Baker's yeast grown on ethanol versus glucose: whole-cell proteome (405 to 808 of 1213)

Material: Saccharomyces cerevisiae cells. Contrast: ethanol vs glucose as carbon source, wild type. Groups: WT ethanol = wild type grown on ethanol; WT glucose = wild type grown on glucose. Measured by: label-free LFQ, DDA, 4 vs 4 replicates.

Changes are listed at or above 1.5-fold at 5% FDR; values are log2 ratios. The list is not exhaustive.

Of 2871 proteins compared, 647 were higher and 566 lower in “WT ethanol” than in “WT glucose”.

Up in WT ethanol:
MDV1  +2.2, 4/4 agree, q=1e-05
MIC10  +2.2, 4/4 agree, q=9e-08
HSP78  +2.2, 4/4 agree, q=4e-09
SSE2  +2.2, 4/4 agree, q=9e-08
WTM1  +2.1, 4/4 agree, q=2e-09
AIM39  +2.1, 4/4 agree, q=0.0001
HSP104  +2.1, 4/4 agree, q=5e-10
PYC1  +2.1, 4/4 agree, q=5e-09
POR1  +2.1, 4/4 agree, q=2e-08
NCE103  +2.1, 4/4 agree, q=9e-06
GSY2  +2.1, 4/4 agree, q=1e-08
YNK1  +2.1, 4/4 agree, q=3e-09
GAD1  +2.1, 4/4 agree, q=8e-08
NNR2  +2.1, 4/4 agree, q=2e-06
FBP26  +2.1, 4/4 agree, q=3e-06
GCV1  +2.0, 4/4 agree, q=6e-09
GGA1  +2.0, 4/4 agree, q=8e-06
MRPL38  +2.0, 4/4 agree, q=2e-06
COA6  +2.0, 4/4 agree, q=2e-06
SDS24  +2.0, 4/4 agree, q=2e-06
ATG40  +2.0, 4/4 agree, q=0.0003
ALD2  +2.0, 4/4 agree, q=4e-07
TPK1  +2.0, 4/4 agree, q=0.0001
YPR127W  +1.9, 4/4 agree, q=8e-06
PEP4  +1.9, 4/4 agree, q=1e-07
ACO1  +1.9, 4/4 agree, q=1e-09
CYC3  +1.9, 4/4 agree, q=8e-05
FIS1  +1.9, 4/4 agree, q=5e-08
PUT2  +1.9, 4/4 agree, q=6e-09
PEX11  +1.9, 4/4 agree, q=4e-07
MRPL7  +1.9, 4/4 agree, q=2e-05
YML131W  +1.9, 4/4 agree, q=4e-09
POS5  +1.9, 4/4 agree, q=6e-07
ECI1  +1.9, 4/4 agree, q=6e-05
AFG3  +1.9, 4/4 agree, q=2e-07
ETR1  +1.9, 4/4 agree, q=2e-09
AIM24  +1.9, 4/4 agree, q=6e-07
RSM19  +1.9, 4/4 agree, q=9e-05
IDH2  +1.8, 4/4 agree, q=2e-09
ENO1  +1.8, 4/4 agree, q=4e-07
MSP1  +1.8, 4/4 agree, q=4e-06
MIC19  +1.8, 4/4 agree, q=1e-05
PST2  +1.8, 4/4 agree, q=4e-08
TPK2  +1.8, 4/4 agree, q=5e-05
UGO1  +1.8, 4/4 agree, q=1e-05
GID7  +1.8, 4/4 agree, q=5e-06
MRP10  +1.8, 4/4 agree, q=0.0002
GOR1  +1.8, 4/4 agree, q=4e-08
LAP3  +1.8, 4/4 agree, q=8e-09
LSC1  +1.8, 4/4 agree, q=2e-09
TIM9  +1.7, 4/4 agree, q=0.0001
MDG1  +1.7, 4/4 agree, q=1e-05
YME2  +1.7, 4/4 agree, q=2e-05
BNA4  +1.7, 4/4 agree, q=0.0001
SSA1  +1.7, 4/4 agree, q=9e-07
RML2  +1.7, 4/4 agree, q=1e-05
YJR085C  +1.7, 4/4 agree, q=5e-05
COA1  +1.7, 4/4 agree, q=0.0005
TDA10  +1.7, 4/4 agree, q=3e-07
DCS1  +1.7, 4/4 agree, q=8e-09
MPC1  +1.7, 4/4 agree, q=2e-05
APE1  +1.7, 4/4 agree, q=9e-07
MRPL9  +1.7, 4/4 agree, q=2e-05
COX15  +1.7, 4/4 agree, q=1e-07
ATG42  +1.7, 4/4 agree, q=1e-06
MGM1  +1.6, 4/4 agree, q=0.0004
FMP10  +1.6, 4/4 agree, q=9e-05
PNC1  +1.6, 4/4 agree, q=5e-08
SDS23  +1.6, 4/4 agree, q=4e-08
PCS60  +1.6, 4/4 agree, q=1e-07
YNL115C  +1.6, 4/4 agree, q=3e-07
CBP6  +1.6, 4/4 agree, q=2e-05
UGA1  +1.6, 4/4 agree, q=1e-08
ATP12  +1.6, 4/4 agree, q=7e-07
KIN1  +1.6, 4/4 agree, q=0.0001
TUF1  +1.6, 4/4 agree, q=5e-08
GPM2  +1.6, 4/4 agree, q=4e-06
POM33  +1.6, 4/4 agree, q=3e-07
CIT3  +1.6, 4/4 agree, q=0.0003
COX14  +1.6, 4/4 agree, q=0.0004
MRPL10  +1.5, 4/4 agree, q=0.0003
MSD1  +1.5, 4/4 agree, q=0.0002
NTH1  +1.5, 4/4 agree, q=3e-07
AIM18  +1.5, 4/4 agree, q=0.0003
PRC1  +1.5, 4/4 agree, q=1e-08
RAV1  +1.5, 4/4 agree, q=0.0003
TPS1  +1.5, 4/4 agree, q=3e-07
SOK1  +1.5, 4/4 agree, q=8e-06
DNM1  +1.5, 4/4 agree, q=5e-08
MAM33  +1.5, 4/4 agree, q=4e-07
FMP46  +1.5, 4/4 agree, q=0.0001
CAR1  +1.5, 4/4 agree, q=3e-06
MRP13  +1.5, 4/4 agree, q=2e-05
MHR1  +1.5, 4/4 agree, q=0.0001
AEP2  +1.5, 4/4 agree, q=0.0002
FMP25  +1.4, 4/4 agree, q=0.001
RCF1  +1.4, 4/4 agree, q=6e-05
MEF1  +1.4, 4/4 agree, q=2e-07
GTT1  +1.4, 4/4 agree, q=5e-06
MSF1  +1.4, 4/4 agree, q=0.0001
MRPS9  +1.4, 4/4 agree, q=1e-06
TPS2  +1.4, 4/4 agree, q=3e-07
MSS51  +1.4, 4/4 agree, q=5e-06
YKL091C  +1.4, 4/4 agree, q=0.009
SIR4  +1.4, 3/3 agree, q=0.01
GCY1  +1.4, 4/4 agree, q=1e-06
YOR020W-A  +1.4, 4/4 agree, q=2e-05
MRPL23  +1.4, 4/4 agree, q=8e-06
MRPS28  +1.4, 4/4 agree, q=0.0002
ADH3  +1.4, 4/4 agree, q=5e-08
ARA2  +1.4, 4/4 agree, q=2e-05
VAR1  +1.4, 4/4 agree, q=0.0002
COQ11  +1.3, 4/4 agree, q=2e-05
OPI3  +1.3, 4/4 agree, q=1e-06
MRPS17  +1.3, 4/4 agree, q=2e-06
MDS3  +1.3, 4/4 agree, q=2e-05
RPM2  +1.3, 4/4 agree, q=0.002
SDH5  +1.3, 4/4 agree, q=0.001
YBR056W  +1.3, 4/4 agree, q=8e-07
BNA6  +1.3, 4/4 agree, q=1e-07
AST2  +1.3, 4/4 agree, q=0.0003
ERG29  +1.3, 4/4 agree, q=0.0001
CBP3  +1.3, 4/4 agree, q=3e-05
YBR241C  +1.3, 4/4 agree, q=0.01
MRP8  +1.3, 4/4 agree, q=4e-05
COT1  +1.3, 4/4 agree, q=0.0008
YMR262W  +1.3, 4/4 agree, q=0.0008
AFG1  +1.3, 4/4 agree, q=1e-05
SER3  +1.3, 4/4 agree, q=0.001
PET123  +1.3, 4/4 agree, q=5e-05
YHB1  +1.3, 4/4 agree, q=7e-07
MDH3  +1.3, 4/4 agree, q=3e-08
RRF1  +1.3, 4/4 agree, q=0.0006
RSM24  +1.3, 4/4 agree, q=1e-05
AIM2  +1.3, 4/4 agree, q=3e-07
MRPL8  +1.2, 4/4 agree, q=7e-06
ADR1  +1.2, 4/4 agree, q=5e-05
FMP52  +1.2, 4/4 agree, q=4e-07
RIM1  +1.2, 4/4 agree, q=1e-05
YBR225W  +1.2, 4/4 agree, q=0.005
HEM2  +1.2, 4/4 agree, q=4e-07
FMP32  +1.2, 4/4 agree, q=7e-05
SCO1  +1.2, 4/4 agree, q=0.0007
ARA1  +1.2, 4/4 agree, q=1e-07
YDR061W  +1.2, 4/4 agree, q=5e-06
LAG2  +1.2, 4/4 agree, q=8e-05
DDR48  +1.2, 4/4 agree, q=0.007
MRPS35  +1.2, 4/4 agree, q=0.0001
YDL144C  +1.2, 4/4 agree, q=0.002
AYR1  +1.2, 4/4 agree, q=5e-07
MRP7  +1.2, 4/4 agree, q=3e-06
SHY1  +1.2, 4/4 agree, q=0.0002
OXA1  +1.2, 4/4 agree, q=4e-05
MRPL40  +1.2, 4/4 agree, q=9e-06
IMG1  +1.2, 4/4 agree, q=0.0002
RKI1  +1.2, 4/4 agree, q=4e-06
PAM17  +1.2, 4/4 agree, q=5e-05
MRPL49  +1.2, 4/4 agree, q=0.0002
YNL208W  +1.2, 4/4 agree, q=3e-05
MIC26  +1.2, 4/4 agree, q=9e-07
LDH1  +1.2, 4/4 agree, q=8e-05
MRPL35  +1.2, 4/4 agree, q=4e-05
MIA40  +1.2, 4/4 agree, q=2e-05
SAP155  +1.2, 4/4 agree, q=3e-06
PYK2  +1.1, 4/4 agree, q=1e-06
SWS2  +1.1, 4/4 agree, q=0.005
PIC2  +1.1, 4/4 agree, q=8e-05
YJL068C  +1.1, 4/4 agree, q=8e-07
CUB1  +1.1, 4/4 agree, q=5e-07
INA17  +1.1, 4/4 agree, q=0.001
YHR202W  +1.1, 4/4 agree, q=0.002
COQ4  +1.1, 4/4 agree, q=0.0005
GRE3  +1.1, 4/4 agree, q=2e-06
NAM9  +1.1, 4/4 agree, q=0.0003
ACS2  +1.1, 4/4 agree, q=4e-07
MSC6  +1.1, 4/4 agree, q=5e-06
SCY1  +1.1, 4/4 agree, q=0.02
PPA2  +1.1, 4/4 agree, q=0.0003
RSM7  +1.1, 4/4 agree, q=7e-06
IFA38  +1.1, 4/4 agree, q=0.0004
RSM23  +1.1, 4/4 agree, q=5e-07
IMG2  +1.1, 4/4 agree, q=0.0002
YML6  +1.1, 4/4 agree, q=7e-06
MRPL3  +1.1, 4/4 agree, q=1e-05
ATM1  +1.1, 4/4 agree, q=0.0001
RTK1  +1.1, 4/4 agree, q=0.02
AIM36  +1.1, 4/4 agree, q=0.0002
MRPL4  +1.1, 4/4 agree, q=0.0002
PPM1  +1.1, 4/4 agree, q=6e-05
RSM25  +1.1, 4/4 agree, q=5e-05
MRP20  +1.1, 4/4 agree, q=9e-05
RIM2  +1.1, 4/4 agree, q=0.003
MDM10  +1.1, 4/4 agree, q=0.01
RSM10  +1.1, 4/4 agree, q=0.0001
UBP15  +1.1, 4/4 agree, q=5e-07
RSM26  +1.1, 4/4 agree, q=0.0002
EHD3  +1.1, 4/4 agree, q=7e-06
TIM13  +1.1, 4/4 agree, q=4e-05
MRPS18  +1.1, 4/4 agree, q=0.0001
PLB1  +1.0, 4/4 agree, q=0.002
AIM46  +1.0, 4/4 agree, q=0.001
MRPL25  +1.0, 4/4 agree, q=0.001

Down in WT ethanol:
RRB1  -1.1, 4/4 agree, q=2e-06
GAR1  -1.1, 3/3 agree, q=9e-06
TRM11  -1.1, 4/4 agree, q=8e-05
IPI3  -1.1, 4/4 agree, q=9e-05
MIS1  -1.1, 4/4 agree, q=2e-07
GNP1  -1.1, 4/4 agree, q=0.001
TOP1  -1.1, 4/4 agree, q=0.0005
UBC4  -1.1, 4/4 agree, q=2e-05
UTR4  -1.1, 4/4 agree, q=8e-07
RPL22A  -1.1, 4/4 agree, q=0.0002
SCP160  -1.1, 4/4 agree, q=1e-06
KRS1  -1.1, 4/4 agree, q=5e-08
RPS14B  -1.1, 3/3 agree, q=0.01
BNI5  -1.1, 4/4 agree, q=0.01
RIX1  -1.1, 4/4 agree, q=2e-06
HEF3  -1.1, 4/4 agree, q=0.001
ENP1  -1.1, 4/4 agree, q=8e-06
CDC8  -1.1, 3/3 agree, q=0.007
TMA16  -1.1, 4/4 agree, q=0.003
PWP2  -1.1, 4/4 agree, q=0.0001
RPL36A  -1.1, 4/4 agree, q=0.001
NOP15  -1.1, 4/4 agree, q=0.003
TIF4631  -1.1, 4/4 agree, q=0.0002
PIS1  -1.1, 4/4 agree, q=0.0006
ABF1  -1.1, 4/4 agree, q=0.0003
ASC1  -1.1, 4/4 agree, q=2e-06
NOP6  -1.1, 4/4 agree, q=0.0002
RPL18B/RPL18A  -1.1, 4/4 agree, q=6e-06
KRE33  -1.1, 4/4 agree, q=1e-05
YGL242C  -1.1, 4/4 agree, q=6e-05
EMP70  -1.1, 4/4 agree, q=3e-06
YMR295C  -1.1, 2/2 agree, q=0.004
MRT4  -1.1, 4/4 agree, q=9e-07
CHA1  -1.1, 3/3 agree, q=0.002
ESF1  -1.1, 3/3 agree, q=0.002
GIS2  -1.1, 4/4 agree, q=0.0005
SSB2  -1.1, 4/4 agree, q=0.0002
ARB1  -1.1, 4/4 agree, q=1e-07
PAB1  -1.0, 4/4 agree, q=4e-06
MET22  -1.0, 4/4 agree, q=3e-06
RPL34A/RPL34B  -1.0, 4/4 agree, q=2e-05
TYW1  -1.0, 4/4 agree, q=0.0003
ERG1  -1.0, 4/4 agree, q=3e-07
SDO1  -1.0, 4/4 agree, q=0.0001
DBP6  -1.0, 4/4 agree, q=0.003
NOP12  -1.0, 4/4 agree, q=2e-05
RPS1B  -1.0, 4/4 agree, q=9e-07
CYS3  -1.0, 4/4 agree, q=4e-07
ECM16  -1.0, 4/4 agree, q=1e-05
RPS4B/RPS4A  -1.0, 4/4 agree, q=3e-06
MYO1  -1.0, 4/4 agree, q=0.02
KIN4  -1.0, 2/2 agree, q=0.008
SET2  -1.0, 2/2 agree, q=0.007
MES1  -1.0, 4/4 agree, q=7e-07
MPP10  -1.0, 3/3 agree, q=0.0003
GND1  -1.0, 4/4 agree, q=1e-07
RPS10A  -1.0, 4/4 agree, q=0.001
DFR1  -1.0, 4/4 agree, q=3e-05
MXR1  -1.0, 4/4 agree, q=0.002
RPL5  -1.0, 4/4 agree, q=0.0002
RSA4  -1.0, 4/4 agree, q=3e-05
RPP0  -1.0, 4/4 agree, q=3e-06
DBP8  -1.0, 4/4 agree, q=0.001
SPE3  -1.0, 4/4 agree, q=8e-07
PDC1  -1.0, 4/4 agree, q=9e-07
WRS1  -1.0, 4/4 agree, q=3e-07
HIS4  -1.0, 4/4 agree, q=5e-06
TPA1  -1.0, 4/4 agree, q=7e-07
NHP2  -1.0, 4/4 agree, q=0.0001
SFM1  -1.0, 4/4 agree, q=9e-06
PGA3  -1.0, 4/4 agree, q=1e-05
ERB1  -1.0, 4/4 agree, q=3e-06
URB1  -1.0, 4/4 agree, q=3e-05
CDC19  -1.0, 4/4 agree, q=1e-06
VMA10  -1.0, 4/4 agree, q=9e-05
YLR257W  -1.0, 4/4 agree, q=0.0004
RPL14A  -1.0, 4/4 agree, q=0.0002
CPR1  -1.0, 4/4 agree, q=1e-06
MTR4  -1.0, 4/4 agree, q=6e-07
TAF1  -1.0, 2/2 agree, q=0.0002
PHO88  -1.0, 4/4 agree, q=3e-06
MRH1  -1.0, 4/4 agree, q=0.0001
ADH6  -1.0, 4/4 agree, q=1e-05
NOP2  -1.0, 4/4 agree, q=2e-05
RPL8B  -1.0, 4/4 agree, q=6e-05
DIG1  -1.0, 4/4 agree, q=0.0009
RPF2  -1.0, 4/4 agree, q=1e-05
CUZ1  -1.0, 4/4 agree, q=0.005
RPL42B/RPL42A  -1.0, 4/4 agree, q=0.02
RPS8B/RPS8A  -0.9, 4/4 agree, q=8e-06
DSE4  -0.9, 4/4 agree, q=0.0007
SEC53  -0.9, 4/4 agree, q=3e-06
BFR2  -0.9, 4/4 agree, q=0.0004
RPL16B  -0.9, 4/4 agree, q=5e-07
RRP12  -0.9, 4/4 agree, q=2e-05
STM1  -0.9, 4/4 agree, q=0.0004
HRI1  -0.9, 4/4 agree, q=2e-06
SAP185  -0.9, 4/4 agree, q=0.009
SSZ1  -0.9, 4/4 agree, q=3e-07
KTI12  -0.9, 4/4 agree, q=1e-05
CIC1  -0.9, 4/4 agree, q=3e-05
GRE2  -0.9, 4/4 agree, q=7e-06
NOP56  -0.9, 4/4 agree, q=4e-06
DYS1  -0.9, 4/4 agree, q=6e-07
EFM5  -0.9, 4/4 agree, q=1e-05
TDH2  -0.9, 4/4 agree, q=1e-05
IPI1  -0.9, 4/4 agree, q=0.0005
HPT1  -0.9, 4/4 agree, q=3e-06
RPL39  -0.9, 4/4 agree, q=0.0002
ASP1  -0.9, 4/4 agree, q=9e-06
JIP5  -0.9, 2/2 agree, q=0.002
IDI1  -0.9, 4/4 agree, q=4e-05
CBF5  -0.9, 4/4 agree, q=0.0003
RPS2  -0.9, 4/4 agree, q=1e-06
RSR1  -0.9, 4/4 agree, q=0.0009
UTP20  -0.9, 4/4 agree, q=7e-06
RPL4B  -0.9, 4/4 agree, q=0.0004
RPL24A  -0.9, 4/4 agree, q=5e-05
RPL6B  -0.9, 4/4 agree, q=9e-05
NAN1  -0.9, 4/4 agree, q=2e-05
LTV1  -0.9, 3/3 agree, q=0.004
LYS20  -0.9, 4/4 agree, q=0.0001
DEF1  -0.9, 4/4 agree, q=0.0007
PUS1  -0.9, 4/4 agree, q=1e-06
NMD3  -0.9, 4/4 agree, q=1e-05
ELO3  -0.9, 4/4 agree, q=3e-06
SHB17  -0.9, 4/4 agree, q=3e-05
RPS16B/RPS16A  -0.9, 4/4 agree, q=2e-06
GDA1  -0.9, 4/4 agree, q=2e-05
ARL1  -0.9, 4/4 agree, q=4e-05
RIB3  -0.9, 4/4 agree, q=8e-06
RPS21A  -0.9, 4/4 agree, q=0.002
RRP8  -0.9, 3/3 agree, q=0.003
ARG5,6  -0.9, 4/4 agree, q=3e-06
ERG25  -0.9, 4/4 agree, q=0.0001
RPS3  -0.9, 4/4 agree, q=3e-07
PHO3  -0.9, 4/4 agree, q=0.005
RPL2B/RPL2A  -0.9, 4/4 agree, q=4e-05
OYE2  -0.9, 4/4 agree, q=4e-06
RUB1  -0.9, 4/4 agree, q=0.001
YHR020W  -0.9, 4/4 agree, q=3e-07
RPL3  -0.9, 4/4 agree, q=8e-06
TRM82  -0.9, 4/4 agree, q=4e-05
POL2  -0.9, 4/4 agree, q=0.001
CUE3  -0.9, 4/4 agree, q=0.02
GDH1  -0.9, 4/4 agree, q=0.0001
SEN1  -0.9, 4/4 agree, q=0.003
ACL4  -0.9, 4/4 agree, q=0.007
DBP9  -0.9, 4/4 agree, q=2e-05
SAS10  -0.9, 4/4 agree, q=0.004
RRP5  -0.9, 4/4 agree, q=6e-07
RPS18B/RPS18A  -0.9, 4/4 agree, q=1e-05
RNA1  -0.8, 4/4 agree, q=3e-07
TRM44  -0.8, 4/4 agree, q=0.001
RPS20  -0.8, 4/4 agree, q=1e-06
SAM2  -0.8, 4/4 agree, q=4e-05
UTP10  -0.8, 4/4 agree, q=1e-05
PUS7  -0.8, 4/4 agree, q=1e-05
HHF1  -0.8, 4/4 agree, q=0.0002
ASN1  -0.8, 4/4 agree, q=2e-06
NEW1  -0.8, 4/4 agree, q=1e-06
KRI1  -0.8, 4/4 agree, q=0.0002
RRP3  -0.8, 4/4 agree, q=2e-05
TAH11  -0.8, 3/3 agree, q=0.007
RPS7A  -0.8, 4/4 agree, q=4e-05
PPT1  -0.8, 4/4 agree, q=1e-05
RBL2  -0.8, 4/4 agree, q=0.005
RPC19  -0.8, 4/4 agree, q=0.0007
UTP18  -0.8, 4/4 agree, q=0.004
TAF12  -0.8, 4/4 agree, q=0.006
VAS1  -0.8, 4/4 agree, q=3e-07
BRX1  -0.8, 4/4 agree, q=8e-05
ERG3  -0.8, 4/4 agree, q=0.0001
ISW1  -0.8, 4/4 agree, q=0.0001
RRI2  -0.8, 4/4 agree, q=0.002
UBP10  -0.8, 4/4 agree, q=0.0007
RPL24B  -0.8, 4/4 agree, q=0.0003
TPI1  -0.8, 4/4 agree, q=2e-05
SMT3  -0.8, 4/4 agree, q=0.0002
POL5  -0.8, 4/4 agree, q=1e-05
RPS23B/RPS23A  -0.8, 4/4 agree, q=3e-06
RPS11B/RPS11A  -0.8, 4/4 agree, q=1e-06
YNL134C  -0.8, 4/4 agree, q=3e-05
NMA111  -0.8, 4/4 agree, q=1e-05
EBP2  -0.8, 4/4 agree, q=0.0003
TRM1  -0.8, 4/4 agree, q=2e-05
YTM1  -0.8, 4/4 agree, q=0.0001
RPL43B/RPL43A  -0.8, 4/4 agree, q=0.0002
RPS6B/RPS6A  -0.8, 4/4 agree, q=3e-05
RPL16A  -0.8, 4/4 agree, q=1e-05
RRP7  -0.8, 3/3 agree, q=0.002
PPX1  -0.8, 4/4 agree, q=2e-06
RPS19B/RPS19A  -0.8, 4/4 agree, q=3e-05
ECM32  -0.8, 4/4 agree, q=0.001
RPS1A  -0.8, 4/4 agree, q=7e-05
ACO2  -0.8, 4/4 agree, q=3e-06
RPS12  -0.8, 4/4 agree, q=2e-05
UBC13  -0.8, 4/4 agree, q=0.0005
TEF4  -0.8, 4/4 agree, q=1e-06
RPL27A/RPL27B  -0.8, 4/4 agree, q=7e-05
GPM1  -0.8, 4/4 agree, q=8e-06
MPE1  -0.8, 4/4 agree, q=0.004